## Triticum aestivum LOC123045928 Heat shock cognate 70 kDa protein

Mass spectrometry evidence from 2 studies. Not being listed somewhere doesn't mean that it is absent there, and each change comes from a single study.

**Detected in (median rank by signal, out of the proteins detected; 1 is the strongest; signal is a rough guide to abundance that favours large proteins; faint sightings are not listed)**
root — no. 870 of 6100 (1 study)
leaf — no. 1200 of 4100 (1 study)

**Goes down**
leaves of hydroponically grown wheat seedlings (cultivar Leningradskaya 6) | drought (20% PEG-6000, 8 days) vs control | 1.6-fold (n=3)